== DG 16:0_14:0 ==

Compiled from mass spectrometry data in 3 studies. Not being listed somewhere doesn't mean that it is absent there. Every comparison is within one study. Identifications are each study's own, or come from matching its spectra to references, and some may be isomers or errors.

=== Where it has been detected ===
  blood plasma (Homo sapiens)  1 study
  adipocyte spheroids (Homo sapiens)  1 study
  liver (Mus musculus)  1 study

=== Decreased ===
  1 µM forskolin (3 h, lipolysis) vs DMSO control [TERT-hWA adipocyte spheroids]: 2.5-fold (n=3)